**Felis catus Inositol-1-monophosphatase (IMPA1)**

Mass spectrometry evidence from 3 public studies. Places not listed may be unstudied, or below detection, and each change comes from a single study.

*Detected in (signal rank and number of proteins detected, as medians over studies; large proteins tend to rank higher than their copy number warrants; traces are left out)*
* heart  #360 of 530 (1 study)
* connective tissue  #680 of 1800 (1 study)
* skeletal muscle  #1300 of 2100 (1 study)
* oocytes  #1700 of 3200 (1 study)